Homo sapiens B4DZF1 (cDNA FLJ56541, highly similar to Ubiquilin-2)

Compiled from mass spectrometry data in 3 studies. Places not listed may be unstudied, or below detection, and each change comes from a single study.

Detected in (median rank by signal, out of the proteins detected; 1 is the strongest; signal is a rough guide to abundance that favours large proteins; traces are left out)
gingival fibroblasts (Homo sapiens with Human alphaherpesvirus 1) [no. 3500 of 5200 (1 study)]
AML cells [no. 3800 of 5700 (1 study)]
T24 cells [no. 4000 of 5700 (1 study)]